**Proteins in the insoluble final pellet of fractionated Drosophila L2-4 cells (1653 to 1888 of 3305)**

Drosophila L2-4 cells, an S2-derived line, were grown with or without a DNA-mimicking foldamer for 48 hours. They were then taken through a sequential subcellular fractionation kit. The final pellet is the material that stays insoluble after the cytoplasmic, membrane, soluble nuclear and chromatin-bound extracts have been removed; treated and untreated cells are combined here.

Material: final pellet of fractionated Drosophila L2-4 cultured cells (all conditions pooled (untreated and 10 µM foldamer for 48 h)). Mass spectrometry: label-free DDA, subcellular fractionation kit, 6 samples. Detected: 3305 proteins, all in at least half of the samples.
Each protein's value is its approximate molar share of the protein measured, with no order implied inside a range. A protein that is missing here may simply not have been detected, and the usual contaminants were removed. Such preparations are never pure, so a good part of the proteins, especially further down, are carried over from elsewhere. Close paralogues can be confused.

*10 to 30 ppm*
A4UZI0, Kinesin heavy chain 73, isoform C
Acat1, Acetyl-CoA acetyltransferase 1, isoform A
Acf1, ATP-dependent chromatin assembly factor large subunit
ais, Probable ATP-dependent RNA helicase DDX52
anon2A5, RE28913p
AP-1mu, Adaptor protein complex 1, mu subunit
Apt1, palmitoyl-protein hydrolase
Arc2, Activity-regulated cytoskeleton associated protein 2
Arl2, ADP-ribosylation factor-like protein 2
Arp2, Actin-related protein 2
Art1, Arginine methyltransferase 1
Atat, Alpha-tubulin N-acetyltransferase 1
ATPsynE, ATP synthase subunit e, mitochondrial
beta-Spec, Spectrin beta chain
betaTub85D, Tubulin beta-2 chain
BicD, Protein bicaudal D
Br140, Bromodomain-containing protein homolog
Brd7-9, Bromodomain containing 7/9
Brms1, BRMS1 transcriptional repressor
BRWD3, BRWD3
CAH3, Carbonic anhydrase 3, isoform A
Cand1, Cullin-associated NEDD8-dissociated protein 1
Cap-G, Chromosome associated protein G, isoform F
Ccdc6, LD23434p
Ced-12, Ced-12
Cenp-C, Centromeric protein-C, isoform B
cert, Ceramide transfer protein
cerv, E3 SUMO-protein ligase NSE2
cg11777, Peptidyl-prolyl cis-trans isomerase
CG12167, Uncharacterized protein, isoform B
CG12259, Protein FAM50 homolog
CG1513-RA, Oxysterol-binding protein
CG5412, Esterase CG5412
CG7601, Dehydrogenase/reductase SDR family protein 7-like
CG7611, WD repeat-containing protein 26 homolog
CG7656-RA, Uncharacterized protein, isoform A
CG8728-RA, Alpha-MPP
cg9346, U2 snRNP-associated SURP motif-containing protein
CG9393, Metaxin-1 homolog
Chd1, Chromodomain-helicase-DNA-binding protein 1
Chrac-16, Chromatin accessibility complex 16kD protein
cid, Histone H3-like centromeric protein cid
Clamp, Transcription factor Clamp
Clbn, Ribosome quality control complex subunit NEMF homolog
ClpP, ATP-dependent Clp protease proteolytic subunit
coro, Coronin
crol, Crooked legs, isoform F
Csl4, Csl4
CSN1b, COP9 signalosome complex subunit 1b
CSN3, COP9 signalosome complex subunit 3
CSN4, COP9 signalosome complex subunit 4
Csp, DnaJ homolog subfamily C member 5 homolog
CstF-64, Cleavage stimulation factor 64 kD subunit
Ctf4, WD repeat-containing protein 55 homolog
CtsB1, Cathepsin B1, isoform A
Cul4, Cullin 4, isoform A
cv, Crossveinless
CycK, Cyclin K, isoform A
Cyfip, Cytoplasmic FMR1-interacting protein
Cypl, Peptidyl-prolyl cis-trans isomerase
D19A, D19A
DCTN2-p50, Dynactin subunit 2
Dd, CTD nuclear envelope phosphatase 1 homolog
Ddrgk1, DDRGK domain-containing protein 1
Der-2, Derlin
Dhpr, Dihydropteridine reductase
dia, Protein diaphanous
dj-1beta, Protein dj-1beta
Dmac2, Distal membrane arm assembly component 2
Dmel\CG10333, RNA helicase
Dmel\CG10903, 18S rRNA (guanine-N(7))-methyltransferase
Dmel\CG11586, LD44732p
Dmel\CG11811, Guanylate kinase
Dmel\CG11858, Peptidyl-prolyl cis-trans isomerase
Dmel\CG11929, Uncharacterized protein, isoform B
Dmel\CG11961, FXNA-like protease
Dmel\CG13850, GH07286p
Dmel\CG1532, Glyoxalase domain-containing protein 4
Dmel\CG1671, LD47550p
Dmel\CG16787, FI07217p
Dmel\CG17266, Peptidyl-prolyl cis-trans isomerase
Dmel\CG17652, rRNA-processing protein UTP23 homolog
Dmel\CG2765, MIP21584p
Dmel\CG2794, PfkB domain-containing protein
Dmel\CG2926, PHD and RING finger domain-containing protein 1
Dmel\CG3008, Serine/threonine-protein kinase RIO3
Dmel\CG31937, IP05441p
Dmel\CG32176, Uncharacterized protein
Dmel\CG32576, Uncharacterized protein, isoform A
Dmel\CG3662, Integral membrane protein 2
Dmel\CG41099, Uncharacterized protein, isoform B
Dmel\CG5913, Protein FAM98B
Dmel\CG5958, MIP26555p1
Dmel\CG6330, GH09623p
Dmel\CG6695, Uncharacterized protein, isoform B
Dmel\CG6769, LD10434p
Dmel\CG7488, GTPase Era, mitochondrial
Dmel\CG8993, GEO01508p1
Dmel\CG9300, Nucleolar protein 11
Dmel\CG9667, Uncharacterized protein, isoform B
dmGlut, Dietary and metabolic glutamate transporter
drongo, Drongo, isoform I
Dscam1, Cell adhesion molecule Dscam1
e(y)3, Supporter of activation of yellow protein
Edc3, Enhancer of mRNA-decapping protein 3
eIF2B-delta, Eukaryotic translation initiation factor 2B subunit delta, isoform B
EndoA, Endophilin-A
esc, Polycomb protein esc
Flacc, Fl(2)d-associated complex component
Galphaq, G protein alpha q subunit
gammaSnap1, Gamma-soluble NSF attachment protein
gfzf, GST-containing FLYWCH zinc-finger protein
Gint3, GDI interacting protein 3, isoform B
GluRS-m, Glutamyl-tRNA synthetase
Golgin245, Golgin-245
gro, Protein groucho
Gyf, GIGYF family protein Gyf
HINT1, Histidine triad nucleotide binding protein 1, isoform B
HIPP1, HP1 and insulator partner protein 1, isoform B
Hou, Houki
Hpr1, Hpr1
Hrd3, HMG-coA reductase degradation 3, isoform A
hyx, Hyrax
I-2, Inhibitor-2
i207, FI20216p1
iPLA2-VIA, Phospholipase A(2)
Irk1, Inwardly rectifying potassium channel 1, isoform C
KrT95D, Krueppel target at 95D, isoform A
l(2)37Bb, FAD-dependent oxidoreductase domain-containing protein 1 homolog
l(2)k14505, Lethal (2) k14505, isoform A
l(2)SH0542, IP20706p
l(3)72Dn, FI05332p
l(3)87Df, Cytochrome c oxidase assembly protein COX20, mitochondrial
Larp7, La ribonucleoprotein domain family member 7
LeuRS, Leucyl-tRNA synthetase
Lk6, Lk6 kinase, isoform B
LPCAT, Lysophosphatidylcholine acyltransferase
Lpin, Lipin isoform J
LRR, Leucine-rich repeat, isoform C
LSm-4-RB, U6 snRNA-associated Sm-like protein LSm4
LSm1, U6 snRNA-associated Sm-like protein LSm1
LSm7, U6 snRNA-associated Sm-like protein LSm7
Marf, Transmembrane GTPase Marf
MBD-R2, Protein MBD-R2
mdy, Aspartyl-tRNA synthetase, mitochondrial, isoform A
Mecr, Enoyl-[acyl-carrier-protein] reductase, mitochondrial
MED11, Mediator of RNA polymerase II transcription subunit 11
Men-b, Malic enzyme
Mink, LD43724p
Mpp6, GEO07784p1
MRG15, NuA4 complex subunit EAF3 homolog
mrj, DnaJ-related co-chaperone MRJ
mRpL10, Large ribosomal subunit protein uL10m
mRpL2, Mitochondrial ribosomal protein L2
mRpL21, Mitochondrial ribosomal protein L21, isoform A
mRpL22, Large ribosomal subunit protein uL22m
mRpL27, Mitochondrial ribosomal protein L27, isoform A
mRpL49, Large ribosomal subunit protein mL49
mRpS16, Small ribosomal subunit protein bS16m
mRpS21, Mitochondrial ribosomal protein S21, isoform A
Msp300, Muscle-specific protein 300 kDa, isoform G
mtgo, LD30602p
Mtr3, FI01414p
mud, Mushroom body defect, isoform F
Mulk, Acylglycerol kinase, mitochondrial
mxc, Multi sex combs, isoform A
Nasp, Nuclear autoantigenic sperm protein homolog
Nct, Nicastrin
ND-51, NADH dehydrogenase [ubiquinone] flavoprotein 1, mitochondrial
Nedd4, E3 ubiquitin-protein ligase Nedd-4
Nipsnap, Protein NipSnap
Nmd3, 60S ribosomal export protein NMD3
Nmdmc, Bifunctional methylenetetrahydrofolate dehydrogenase/cyclohydrolase, mitochondrial
Nup160, Nuclear pore complex protein Nup160 homolog
Nup188, Nucleoporin Nup188
Nup44A, Nucleoporin seh1
osa, Trithorax group protein osa
Pak, Serine/threonine-protein kinase Pak
PAPLA1, LD21067p
Papss, LD25351p
par-1, Non-specific serine/threonine protein kinase
Parg, Poly(ADP-ribose) glycohydrolase
Pih1D1, PIH1 domain containing 1, isoform D
Plap, Phospholipase A2 activator protein, isoform A
Plod, Procollagen-lysine,2-oxoglutarate 5-dioxygenase
Pmi, Transmembrane protein 11 homolog, mitochondrial
pnr, GATA-binding factor A
pnt, ETS-like protein pointed
PNUTS, Phosphatase 1 nuclear targeting subunit, isoform D
Polr2A, DNA-directed RNA polymerase II subunit RPB1
Polr2B, DNA-directed RNA polymerase II subunit RPB2
Ppox, Protoporphyrinogen oxidase
PRL-1, PRL-1 phosphatase
Prp6, PRP6 homolog
Prpk, Non-specific serine/threonine protein kinase
Psi, P-element somatic inhibitor, isoform A
Psn, Presenilin homolog
rad50, DNA repair protein RAD50
RagC-D, GH16429p
ras, Inosine-5'-monophosphate dehydrogenase
RhoGAP16F, FI19895p1
RpI1, DNA-directed RNA polymerase I subunit RPA1
Rrp46, FI06805p
Rtc1, Probable RNA 3'-terminal phosphate cyclase-like protein
Sarm, NAD(+) hydrolase sarm1
Sf3a2, Splicing factor 3A subunit 2
SMC1, Structural maintenance of chromosomes protein
Snap24, Synaptosomal-associated protein
Snx3, Sorting nexin-3
Spx, Splicing factor 3B subunit 4
spz, Protein spaetzle
Src42A, Tyrosine-protein kinase Src42A
Steep1, STING ER exit protein
Strica, DREAM
su(f), Protein suppressor of forked
Svil, Supervillin, isoform AE
Sym, Symplekin
Synd, Syndapin, isoform C
Syp, Syncrip, isoform Q
Syx5, Syntaxin-5
Syx8, Syntaxin 8
Tailor, Terminal uridylyltransferase Tailor
tex, FI07663p
TfIIA-L, Transcription initiation factor IIA subunit 1
TfIIS, Transcription elongation factor S-II
tho2, THO complex subunit 2
thoc5, THO complex subunit 5
thoc7, THO complex protein 7
tmod, FI18705p1
Top3alpha, DNA topoisomerase 3-alpha
Trabd, RE12073p
TRAM, Translocating chain-associated membrane protein
Trmt112, Multifunctional methyltransferase subunit TRM112-like protein
ush, Zinc finger protein ush
Vps25, Vacuolar protein-sorting-associated protein 25
vtd, FI11703p